# Compounds identified in whole mealworm larvae (Tenebrio molitor) by LC-MS/MS

Whole larvae of the yellow mealworm beetle, eaten as an edible insect, were extracted with ethanol and profiled by reversed-phase LC-MS/MS in positive ion mode. Compounds were named by spectral library matching, which recovers only a fraction of the metabolites present.

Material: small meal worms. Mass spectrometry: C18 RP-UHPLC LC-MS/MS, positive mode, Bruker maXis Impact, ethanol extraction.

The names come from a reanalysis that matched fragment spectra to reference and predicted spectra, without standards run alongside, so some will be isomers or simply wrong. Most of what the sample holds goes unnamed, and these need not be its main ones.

Glycerophosphocholine; Histidine; Kynurenic acid; Phenylalanine; Riboflavin; Tryptophan; Tyrosine; Xanthurenic acid.

Kynurenic acid and xanthurenic acid are products of the kynurenine branch of tryptophan breakdown, a route insects use to make eye and body pigments. Free amino acids, riboflavin and the phospholipid breakdown product glycerophosphocholine were also identified.